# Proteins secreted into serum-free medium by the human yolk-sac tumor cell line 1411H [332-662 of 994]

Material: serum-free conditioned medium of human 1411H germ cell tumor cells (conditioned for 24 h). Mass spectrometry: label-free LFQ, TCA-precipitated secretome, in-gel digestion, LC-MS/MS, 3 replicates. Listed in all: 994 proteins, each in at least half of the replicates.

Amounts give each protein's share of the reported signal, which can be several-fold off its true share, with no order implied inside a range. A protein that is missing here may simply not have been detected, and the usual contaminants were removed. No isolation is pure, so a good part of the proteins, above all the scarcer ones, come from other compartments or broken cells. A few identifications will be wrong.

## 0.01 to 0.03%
gene_name,protein,known_location
ACTR3,Actin-related protein 3,cytoplasm and cytoskeleton
ADAM17,Disintegrin and metalloproteinase domain-containing protein 17,cell membrane
ADGRL2,Adhesion G protein-coupled receptor L2,postsynaptic cell membrane
AIFM1,"Apoptosis-inducing factor 1, mitochondrial",mitochondrion and cytoplasm
AIMP1,Aminoacyl tRNA synthase complex-interacting multifunctional protein 1,nucleus and cytoplasm
AK3,"GTP:AMP phosphotransferase AK3, mitochondrial",mitochondrion
ALYREF,THO complex subunit 4,nucleus and cytoplasm
ANP32A,Acidic leucine-rich nuclear phosphoprotein 32 family member A,nucleus and cytoplasm
ANXA2/ANXA2P2,Annexin A2,secreted and extracellular space
API5,Apoptosis inhibitor 5,nucleus and cytoplasm
BCLAF1,Bcl-2-associated transcription factor 1,cytoplasm and nucleus
BMP2,Bone morphogenetic protein 2,secreted
BPNT2,"Golgi-resident adenosine 3',5'-bisphosphate 3'-phosphatase",Golgi
CACYBP,Calcyclin-binding protein,nucleus and cytoplasm
CADM4,Cell adhesion molecule 4,membrane
CANT1,Soluble calcium-activated nucleotidase 1,endoplasmic reticulum and Golgi
CANX,Calnexin,endoplasmic reticulum and mitochondrion
CAPZA2,F-actin-capping protein subunit alpha-2,
CAPZB,F-actin-capping protein subunit beta,
CD9,CD9 antigen,cell membrane and membrane
CDC42,Cell division control protein 42 homolog,cell membrane and cytoplasm
CDH3,Cadherin-3,cell membrane
CHORDC1,Cysteine and histidine-rich domain-containing protein 1,
CNN3,Calponin-3,
COL4A6,Collagen alpha-6(IV) chain,secreted and extracellular space
COL6A2,Collagen alpha-2(VI) chain,secreted and extracellular space
COL9A2,Collagen alpha-2(IX) chain,secreted and extracellular space
COPB2,Coatomer subunit beta',cytoplasm and cytosol
CORO1C,Coronin-1C,cell membrane and cell projection
CRKL,Crk-like protein,
CTHRC1,Collagen triple helix repeat-containing protein 1,secreted and extracellular space
CTNNA1,Catenin alpha-1,cytoplasm and cytoskeleton
CTSA,Lysosomal protective protein,lysosome
CTSH,Pro-cathepsin H,lysosome
CTSL,Procathepsin L,lysosome and apical cell membrane
CYCS,Cytochrome c,mitochondrion
DBN1,Drebrin,cytoplasm and cell projection
DDX1,ATP-dependent RNA helicase DDX1,nucleus and cytoplasm
DDX17,Probable ATP-dependent RNA helicase DDX17,nucleus and nucleolus
DDX42,ATP-dependent RNA helicase DDX42,cytoplasm and nucleus
DHX9,ATP-dependent RNA helicase A,nucleus and nucleoplasm
DKC1,H/ACA ribonucleoprotein complex subunit DKC1,nucleus and nucleolus
DNAJC8,DnaJ homolog subfamily C member 8,nucleus
DSC2,Desmocollin-2,cell membrane and cell junction
DSTN,Destrin,
EIF2S3/EIF2S3B,Eukaryotic translation initiation factor 2 subunit 3,cytoplasm and cytosol
EIF3G,Eukaryotic translation initiation factor 3 subunit G,cytoplasm and nucleus
EIF4A1,Eukaryotic initiation factor 4A-I,cytoplasm and perinuclear region
ENO2,Gamma-enolase,cytoplasm and cell membrane
ENOPH1,Enolase-phosphatase E1,cytoplasm and nucleus
EPHB2,Ephrin type-B receptor 2,cell membrane and cell projection
EPHB3,Ephrin type-B receptor 3,cell membrane and cell projection
ERP29,Endoplasmic reticulum resident protein 29,endoplasmic reticulum and melanosome
EXTL2,Exostosin-like 2,endoplasmic reticulum and secreted
FGFR3,Fibroblast growth factor receptor 3,cell membrane and cytoplasmic vesicle
FH,"Fumarate hydratase, mitochondrial",mitochondrion and cytoplasm
FKBP10,Peptidyl-prolyl cis-trans isomerase FKBP10,endoplasmic reticulum
FKBP4,Peptidyl-prolyl cis-trans isomerase FKBP4,cytoplasm and cytosol
FKBP9,Peptidyl-prolyl cis-trans isomerase FKBP9,endoplasmic reticulum
FLRT3,Leucine-rich repeat transmembrane protein FLRT3,cell membrane and presynaptic cell membrane
FRAS1,Extracellular matrix organizing protein FRAS1,cell membrane
FST,Follistatin,secreted and nucleus
FURIN,Furin,Golgi and cell membrane
GAA,Lysosomal alpha-glucosidase,lysosome
GARS1,Glycine--tRNA ligase,cytoplasm and cell projection
GART,Trifunctional purine biosynthetic protein adenosine-3,
GBA1,Lysosomal acid glucosylceramidase,lysosome
GLOD4,Glyoxalase domain-containing protein 4,mitochondrion
GLRX3,Glutaredoxin-3,cytoplasm and cytosol
GSR,"Glutathione reductase, mitochondrial",mitochondrion and cytoplasm
HCFC1,Host cell factor 1,cytoplasm and nucleus
HEXA,Beta-hexosaminidase subunit alpha,lysosome
HEXB,Beta-hexosaminidase subunit beta,lysosome and cytoplasmic vesicle
HGFAC,Hepatocyte growth factor activator serine protease,secreted
HMGA2,High mobility group protein HMGI-C,nucleus
HMGCS1,"Hydroxymethylglutaryl-CoA synthase, cytoplasmic",cytoplasm
HMGN1,Non-histone chromosomal protein HMG-14,nucleus and cytoplasm
HNRNPUL2,Heterogeneous nuclear ribonucleoprotein U-like protein 2,nucleus
IGFBP7,Insulin-like growth factor-binding protein 7,secreted
IMPA1,Inositol monophosphatase 1,cytoplasm
IQGAP1,Ras GTPase-activating-like protein IQGAP1,cell membrane and nucleus
ITGA5,Integrin alpha-5,cell membrane and cell junction
ITGB1,Integrin beta-1,cell membrane and cell projection
ITLN1,Intelectin-1,cell membrane and secreted
ITLN2,Intelectin-2,secreted
KARS1,Lysine--tRNA ligase,cytoplasm and cytosol
KPNB1,Importin subunit beta-1,cytoplasm and nucleus
LFNG,"Beta-1,3-N-acetylglucosaminyltransferase lunatic fringe",Golgi
LGALS3BP,Galectin-3-binding protein,secreted and extracellular space
MAN2B1,Lysosomal alpha-mannosidase,lysosome
MAPRE1,Microtubule-associated protein RP/EB family member 1,cytoplasm and cytoskeleton
MARCKSL1,MARCKS-related protein,cytoplasm and cytoskeleton
MESD,LRP chaperone MESD,endoplasmic reticulum
METAP2,Methionine aminopeptidase 2,cytoplasm
MIF,Macrophage migration inhibitory factor,secreted and cytoplasm
MRC2,C-type mannose receptor 2,membrane
NAGA,Alpha-N-acetylgalactosaminidase,lysosome
NEO1,Neogenin,cell membrane
NFASC,Neurofascin,cell membrane and cell junction
NOLC1,Nucleolar and coiled-body phosphoprotein 1,nucleus and nucleolus
NOMO2/NOMO3,BOS complex subunit NOMO2,endoplasmic reticulum
NOP2,28S rRNA (cytosine(4447)-C(5))-methyltransferase,nucleus and nucleolus
NT5DC1,5'-nucleotidase domain-containing protein 1,
PAICS,Bifunctional phosphoribosylaminoimidazole carboxylase/phosphoribosylaminoimidazole succinocarboxamide synthetase,
PCBP2,Poly(rC) binding protein 2,
PCDH7,Protocadherin-7,cell membrane
PCNP,PEST proteolytic signal-containing nuclear protein,nucleus
PDCD6IP,Programmed cell death 6-interacting protein,cytoplasm and cytosol
PFN2,Profilin-2,cytoplasm and cytoskeleton
PGAM1,Phosphoglycerate mutase 1,
PITHD1,PITH domain-containing protein 1,cytoplasm
PLOD1,"Procollagen-lysine,2-oxoglutarate 5-dioxygenase 1",rough endoplasmic reticulum membrane
PLRG1,Pleiotropic regulator 1,nucleus
PLTP,Phospholipid transfer protein,secreted and nucleus
POMC,Pro-opiomelanocortin,secreted
PPT1,Palmitoyl-protein thioesterase 1,lysosome and secreted
PRDX3,"Thioredoxin-dependent peroxide reductase, mitochondrial",mitochondrion and cytoplasm
PRDX4,Peroxiredoxin-4,cytoplasm and endoplasmic reticulum
PRDX6,Peroxiredoxin-6,cytoplasm and lysosome
PRG4,Proteoglycan 4,secreted
PROCR,Endothelial protein C receptor,membrane
PSAP,Prosaposin,lysosome and secreted
PSMA5,Proteasome subunit alpha type-5,cytoplasm and nucleus
PSMA7,Proteasome subunit alpha type-7,cytoplasm and nucleus
PTPRF,Receptor-type tyrosine-protein phosphatase F,membrane
PTPRG,Receptor-type tyrosine-protein phosphatase gamma,membrane
PTPRM,Receptor-type tyrosine-protein phosphatase mu,cell membrane
PYGB,"Glycogen phosphorylase, brain form",
QPRT,Nicotinate-nucleotide pyrophosphorylase [carboxylating],
RAB1A,Ras-related protein Rab-1A,Golgi and endoplasmic reticulum
RAE1,mRNA export factor RAE1,cytoplasm and nucleus
RBM3,RNA-binding protein 3,nucleus and cytoplasm
RBM8A,RNA-binding protein 8A,nucleus and cytoplasm
RNPEP,Aminopeptidase B,secreted
RPLP0/RPLP0P6,Large ribosomal subunit protein uL10,nucleus and cytoplasm
RPS18,Small ribosomal subunit protein uS13,cytoplasm
RPS2,Small ribosomal subunit protein uS5,cytoplasm and nucleus
RPS3,Small ribosomal subunit protein uS3,cytoplasm and nucleus
RPS6,Small ribosomal subunit protein eS6,cytoplasm and nucleus
RPSA,Small ribosomal subunit protein uS2,cell membrane and cytoplasm
RTCB,RNA-splicing ligase RtcB homolog,nucleus and cytoplasm
SCRN1,Secernin-1,cytoplasm
SDF4,45 kDa calcium-binding protein,Golgi and cytoplasm
SEC13,Protein SEC13 homolog,cytoplasmic vesicle and copii-coated vesicle membrane
SEC23B,Protein transport protein Sec23B,cytoplasmic vesicle and copii-coated vesicle membrane
SEC24C,Protein transport protein Sec24C,cytoplasmic vesicle and copii-coated vesicle membrane
SEMA4C,Semaphorin-4C,postsynaptic density membrane and cytoplasmic vesicle
SEMA7A,Semaphorin-7A,cell membrane
SEPTIN11,Septin-11,cytoplasm and cytoskeleton
SEPTIN9,Septin-9,cytoplasm and cytoskeleton
SERBP1,SERPINE1 mRNA-binding protein 1,cytoplasm and nucleus
SET/SETSIP,Protein SET,cytoplasm and cytosol
SF3B1,Splicing factor 3B subunit 1,nucleus
SF3B4,Splicing factor 3B subunit 4,nucleus
SFRP1,Secreted frizzled-related protein 1,secreted
SHPK,Sedoheptulokinase,cytoplasm
SLC38A10,Solute carrier family 38 member 10,membrane
SND1,Staphylococcal nuclease domain-containing protein 1,cytoplasm and nucleus
SNRNP200,U5 small nuclear ribonucleoprotein 200 kDa helicase,nucleus
SNRPD1,Small nuclear ribonucleoprotein Sm D1,cytoplasm and cytosol
SNRPN/SNRPB,Small nuclear ribonucleoprotein-associated protein N,nucleus
SSRP1,FACT complex subunit SSRP1,nucleus and nucleolus
ST13/ST13P4/ST13P5,Hsc70-interacting protein,cytoplasm
STC2,Stanniocalcin-2,secreted
STRN3,Striatin-3,cytoplasm and membrane
TAF15,TATA-binding protein-associated factor 2N,nucleus and cytoplasm
TAGLN2,Transgelin-2,
TALDO1,Transaldolase,nucleus and cytoplasm
TCN2,Transcobalamin-2,secreted
TCOF1,Treacle protein,nucleus and nucleolus
TGFBR3,Transforming growth factor beta receptor type 3,cell membrane and secreted
TIA1,TIA1 cytotoxic granule associated RNA binding protein,
TJP1,Tight junction protein 1,cell membrane and cell junction
TMPO,"Lamina-associated polypeptide 2, isoform alpha",nucleus and chromosome
TPM3,Tropomyosin 3,
TPP1,Tripeptidyl-peptidase 1,lysosome and melanosome
TPP2,Tripeptidyl-peptidase 2,cytoplasm and nucleus
TPR,Nucleoprotein TPR,nucleus and nuclear pore complex
TXNL1,Thioredoxin-like protein 1,cytoplasm and nucleus
TYRO3,Tyrosine-protein kinase receptor TYRO3,cell membrane
U2AF2,Splicing factor U2AF 65 kDa subunit,nucleus
UGP2,UTP--glucose-1-phosphate uridylyltransferase,cytoplasm
USP14,Ubiquitin carboxyl-terminal hydrolase 14,cytoplasm and cell membrane
USP5,Ubiquitin carboxyl-terminal hydrolase 5,cytoplasm and stress granule
VCL,Vinculin,cell membrane and cell junction
WDHD1,WD repeat and HMG-box DNA-binding protein 1,nucleus and nucleoplasm
WDR12,Ribosome biogenesis protein WDR12,nucleus and nucleolus
WDR5,WD repeat-containing protein 5,nucleus
WDR77,Methylosome protein WDR77,nucleus and cytoplasm
XPO1,Exportin-1,cytoplasm and nucleus
YWHAE,14-3-3 protein epsilon,nucleus and cytoplasm
YWHAQ,14-3-3 protein theta,cytoplasm

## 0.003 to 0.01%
gene,name,known_location
AAMP,Angio-associated migratory cell protein,cell membrane and cytoplasm
ACBD3,Golgi resident protein GCP60,Golgi and mitochondrion
ACTR2,Actin-related protein 2,cytoplasm and cytoskeleton
ANP32B,Acidic leucine-rich nuclear phosphoprotein 32 family member B,nucleus and cytoplasm
AP1B1,AP-1 complex subunit beta-1,Golgi and cytoplasmic vesicle
AP2B1,AP-2 complex subunit beta,cell membrane and membrane
ARF1/ARF3,ADP-ribosylation factor 1,Golgi and synapse
ARPC2,Actin-related protein 2/3 complex subunit 2,cytoplasm and cytoskeleton
ATP5F1B,"ATP synthase F(1) complex subunit beta, mitochondrial",mitochondrion
B4GALT4,"Beta-1,4-galactosyltransferase 4",Golgi and secreted
BPNT1,"3'(2'),5'-bisphosphate nucleotidase 1",
C1R,Complement C1r subcomponent,secreted and cell surface
CAND1,Cullin-associated NEDD8-dissociated protein 1,cytoplasm and nucleus
CBX3,Chromobox protein homolog 3,nucleus
CD55,Complement decay-accelerating factor,cell membrane and secreted
COPG1,Coatomer subunit gamma-1,cytoplasm and Golgi
CPD,Carboxypeptidase D,cell membrane
CPXM1,Probable carboxypeptidase X1,secreted
CRIM1,Cysteine-rich motor neuron 1 protein,secreted and cell membrane
CRYZ,Quinone oxidoreductase,cytoplasm
CTTN,Src substrate cortactin,cytoplasm and cytoskeleton
CZIB,CXXC motif containing zinc binding protein,
DCBLD1,"Discoidin, CUB and LCCL domain-containing protein 1",membrane
DLG1,Disks large homolog 1,cell membrane and basolateral cell membrane
DNPEP,Aspartyl aminopeptidase,cytoplasm
DPYSL3,Dihydropyrimidinase-related protein 3,cytoplasm and cell projection
DSP,Desmoplakin,cell junction and desmosome
DYNC1I2,Cytoplasmic dynein 1 intermediate chain 2,cytoplasm and cytoskeleton
EEF1B2,Elongation factor 1-beta,
EFNB2,Ephrin-B2,cell membrane and cell junction
EFTUD2,116 kDa U5 small nuclear ribonucleoprotein component,nucleus
EIF2A,Eukaryotic translation initiation factor 2A,
EIF3C/EIF3CL,Eukaryotic translation initiation factor 3 subunit C,cytoplasm
ERBB3,Receptor tyrosine-protein kinase erbB-3,cell membrane and secreted
FAH,Fumarylacetoacetase,
FERMT2,Fermitin family homolog 2,cytoplasm and cell cortex
FGFR4,Fibroblast growth factor receptor 4,cell membrane and endosome
FUCA1,Tissue alpha-L-fucosidase,lysosome
G3BP1,Ras GTPase-activating protein-binding protein 1,cytoplasm and cytosol
GALNT2,Polypeptide N-acetylgalactosaminyltransferase 2,Golgi and secreted
GLUD1,"Glutamate dehydrogenase 1, mitochondrial",mitochondrion and endoplasmic reticulum
GM2A,Ganglioside GM2 activator,lysosome
GRN,Progranulin,secreted and lysosome
GSS,Glutathione synthetase,
HABP2,Factor VII-activating protease,secreted
HAGH,"Hydroxyacylglutathione hydrolase, mitochondrial",mitochondrion and cytoplasm
HDAC1,Histone deacetylase 1,nucleus
HMGB3,High mobility group protein B3,nucleus and chromosome
HNRNPH3,Heterogeneous nuclear ribonucleoprotein H3,nucleus
HSP90AB2P,Putative heat shock protein HSP 90-beta 2,cytoplasm
HSPA13,Heat shock 70 kDa protein 13,microsome and endoplasmic reticulum
HSPH1,Heat shock protein 105 kDa,cytoplasm
IGF2BP1,Insulin-like growth factor 2 mRNA-binding protein 1,nucleus and cytoplasm
IGSF8,Immunoglobulin superfamily member 8,cell membrane
LDLR,Low-density lipoprotein receptor,cell membrane and membrane
LEO1,RNA polymerase-associated protein LEO1,nucleus
LRRFIP1,Leucine-rich repeat flightless-interacting protein 1,nucleus and cytoplasm
LTA4H,Leukotriene A-4 hydrolase,cytoplasm
LTBP2,Latent-transforming growth factor beta-binding protein 2,secreted and extracellular space
MACROH2A1,Core histone macro-H2A.1,nucleus and chromosome
MAP4,Microtubule-associated protein 4,cytoplasm and cytoskeleton
MATR3,Matrin-3,nucleus
MCAM,Cell surface glycoprotein MUC18,membrane
MIA3,Transport and Golgi organization protein 1 homolog,endoplasmic reticulum
MINPP1,Multiple inositol polyphosphate phosphatase 1,endoplasmic reticulum and secreted
NACA,Nascent polypeptide-associated complex subunit alpha,cytoplasm and nucleus
NAMPT,Nicotinamide phosphoribosyltransferase,nucleus and cytoplasm
NAP1L1,Nucleosome assembly protein 1-like 1,nucleus and melanosome
NEU1,Sialidase-1,lysosome and cell membrane
NSFL1C,NSFL1 cofactor p47,nucleus and Golgi
NUP43,Nucleoporin Nup43,chromosome and centromere
P3H1,Prolyl 3-hydroxylase 1,endoplasmic reticulum and secreted
PAF1,RNA polymerase II-associated factor 1 homolog,nucleus
PCMT1,Protein-L-isoaspartate(D-aspartate) O-methyltransferase,cytoplasm and cytosol
PDZK1/PDZK1P1,Na(+)/H(+) exchange regulatory cofactor NHE-RF3,membrane and cell membrane
PGM3,Phosphoacetylglucosamine mutase,
PLAA,Phospholipase A-2-activating protein,nucleus and cytoplasm
PLAUR,Urokinase plasminogen activator surface receptor,cell membrane and cell projection
PLD3,5'-3' exonuclease PLD3,endoplasmic reticulum and lysosome
PLOD3,Multifunctional procollagen lysine hydroxylase and glycosyltransferase LH3,rough endoplasmic reticulum and endoplasmic reticulum
PLS3,Plastin-3,cytoplasm
PODXL,Podocalyxin,apical cell membrane and cell projection
POFUT1,GDP-fucose protein O-fucosyltransferase 1,endoplasmic reticulum
PPA1,Inorganic pyrophosphatase,cytoplasm
PPIF,"Peptidyl-prolyl cis-trans isomerase F, mitochondrial",mitochondrion
PPM1G,Protein phosphatase 1G,cytoplasm and membrane
PRPF8,Pre-mRNA-processing-splicing factor 8,nucleus
PSIP1,PC4 and SFRS1-interacting protein,nucleus
PSMA3,Proteasome subunit alpha type-3,cytoplasm and nucleus
PSMA4,Proteasome subunit alpha type-4,cytoplasm and nucleus
PSMB3,Proteasome subunit beta type-3,cytoplasm and nucleus
PSMD4,26S proteasome non-ATPase regulatory subunit 4,
PSPC1,Paraspeckle component 1,nucleus and nucleolus
PTGFRN,Prostaglandin F2 receptor negative regulator,endoplasmic reticulum and Golgi
PTPRS,Receptor-type tyrosine-protein phosphatase S,cell membrane and cell projection
PTPRU,Receptor-type tyrosine-protein phosphatase U,cell junction and cell membrane
PYGL,"Glycogen phosphorylase, liver form",cytoplasm and cytosol
RAC1/RAC3,Ras-related C3 botulinum toxin substrate 1,cell membrane and melanosome
RANBP1,Ran-specific GTPase-activating protein,
RARS1,"Arginine--tRNA ligase, cytoplasmic",cytoplasm and cytosol
RDX,Radixin,cell membrane and cytoplasm
ROR1,Inactive tyrosine-protein kinase transmembrane receptor ROR1,membrane and cell projection
RPL4,Large ribosomal subunit protein uL4,cytoplasm
RPS12,Small ribosomal subunit protein eS12,cytoplasm and nucleus
RPS13,Small ribosomal subunit protein uS15,cytoplasm and nucleus
RPS14,Small ribosomal subunit protein uS11,cytoplasm and nucleus
RPS20,Small ribosomal subunit protein uS10,cytoplasm
RPS23,Small ribosomal subunit protein uS12,cytoplasm and cytosol
RPS3A,Small ribosomal subunit protein eS1,cytoplasm and nucleus
RPS7,Small ribosomal subunit protein eS7,cytoplasm and cytoskeleton
RPS8,Small ribosomal subunit protein eS8,cytoplasm and membrane
SEC31A,Protein transport protein Sec31A,cytoplasm and cytoplasmic vesicle
SELENOP,Selenoprotein P,secreted
SEMA3G,Semaphorin-3G,secreted
SEPTIN2,Septin-2,cytoplasm and cytoskeleton
SEPTIN7,Septin-7,cytoplasm and chromosome
SETD7,Histone-lysine N-methyltransferase SETD7,nucleus and chromosome
SF1,Splicing factor 1,nucleus
SGSH,N-sulphoglucosamine sulphohydrolase,lysosome
SMU1,WD40 repeat-containing protein SMU1,cytoplasm and nucleus
SNRPA,U1 small nuclear ribonucleoprotein A,nucleus
SNRPD2,Small nuclear ribonucleoprotein Sm D2,cytoplasm and cytosol
SRSF2,Serine/arginine-rich splicing factor 2,nucleus and nucleoplasm
ST14,Suppressor of tumorigenicity 14 protein,membrane
STRN,Striatin,cytoplasm and membrane
SUPT5H,Transcription elongation factor SPT5,nucleus
THOP1,Thimet oligopeptidase,cytoplasm
THRAP3,Thyroid hormone receptor-associated protein 3,nucleus and nucleoplasm
THUMPD1,THUMP domain-containing protein 1,
TMEM132A,Transmembrane protein 132A,Golgi and endoplasmic reticulum
TOP2B,DNA topoisomerase 2-beta,nucleus and nucleolus
TP53BP1,TP53-binding protein 1,nucleus and chromosome
TSKU,Tsukushi,secreted
TXNDC17,Thioredoxin domain-containing protein 17,cytoplasm
UBA2,SUMO-activating enzyme subunit 2,cytoplasm and nucleus
UFD1,Ubiquitin recognition factor in ER-associated degradation protein 1,nucleus and cytoplasm
VAPA,Vesicle-associated membrane protein-associated protein A,endoplasmic reticulum and cell membrane
VAT1,Synaptic vesicle membrane protein VAT-1 homolog,cytoplasm and mitochondrion
XYLT2,Xylosyltransferase 2,Golgi and secreted